**Rattus norvegicus Tmem120a (Transmembrane protein 120A)**

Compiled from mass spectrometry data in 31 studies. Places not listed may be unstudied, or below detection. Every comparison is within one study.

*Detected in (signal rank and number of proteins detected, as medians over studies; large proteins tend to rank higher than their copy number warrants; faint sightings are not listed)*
- INS-1E cells [no. 2500 of 10000 (1 study)]
- PC12 cells [no. 1500 of 3600 (1 study)]
- cortical neurons [no. 2100 of 4700 (1 study)]
- cultured neuronal cells [no. 2500 of 6300 (1 study)]
- trigeminal ganglion [no. 2400 of 4800 (1 study)]
- RCS cells [no. 2100 of 3400 (1 study)]
- astrocytes [no. 2200 of 3700 (1 study)]
- cardiomyocytes [no. 3000 of 5500 (1 study)]
- bone marrow mesenchymal stromal cells [no. 3500 of 7300 (1 study)]
- INS-1 cells [no. 3100 of 5000 (1 study)]
- kidney tubules [no. 3400 of 5900 (1 study)]
- heart [no. 3000 of 4600 (5 studies, 2500 to 3900)]
- left ventricle [no. 3300 of 5400 (1 study)]
- NR8383 cells [no. 3600 of 6000 (1 study)]
- kidney [no. 4000 of 7600 (2 studies, 3900 to 4100)]
- glomerulus [no. 3700 of 6200 (1 study)]
- right ventricle [no. 3600 of 5300 (1 study)]
- liver [no. 3900 of 5900 (2 studies, 3200 to 4700)]
- spinal cord [no. 4100 of 6200 (3 studies, 3200 to 4800)]
- heart primordium [no. 4700 of 7200 (1 study)]
- neurointermediate lobe of pituitary [no. 4700 of 7300 (2 studies, 4600 to 4800)]
- primitive heart tube [no. 4900 of 7100 (1 study)]

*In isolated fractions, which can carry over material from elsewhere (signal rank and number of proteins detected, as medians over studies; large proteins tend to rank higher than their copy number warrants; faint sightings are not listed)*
- INS-1E cells, membranes [no. 1000 of 9300 (1 study)]

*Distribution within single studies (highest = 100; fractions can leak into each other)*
- fractions of INS-1E cells: membranes 100, whole 34, nucleus 18

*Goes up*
- angiotumoroid (tumor cells plus microvascular fragments) vs microvascular fragment spheroid — angiotumoroids of primary rat breast tumor cells co-cultured with adipose-derived microvascular fragments in low-attachment culture vs spheroids of rat adipose-derived microvascular fragments grown in low-attachment culture — 2× (n=4)
- LPS-induced septic shock vs saline control — left ventricle of heart of adult male Wistar rats — quantified only in septic shock (n=6)
- Tbx18 transduction vs GFP transduction — neonatal rat ventricular myocytes in culture — 1.3× (n=5)

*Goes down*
- 3 days of differentiation vs undifferentiated myoblasts — membrane-enriched fraction of rat L6 myoblast cell line differentiated into myotubes — 1.4× (n=3)
- 7-day myotubes vs undifferentiated myoblasts — membrane-enriched fraction of rat L6 myoblast cell line differentiated into myotubes — 1.6× (n=3)

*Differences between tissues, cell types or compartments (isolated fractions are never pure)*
- cardiac fibroblasts vs cardiomyocytes — Rattus norvegicus — 1.6× higher (n=3)
- membrane fraction vs total lysate — Rattus norvegicus INS-1E cells — 2.4× higher (n=3)
- nucleus vs total lysate — Rattus norvegicus INS-1E cells — 1.9× lower (n=3)
- left atrium vs left ventricle — heart tissue of rats — 3.3× lower (n=3)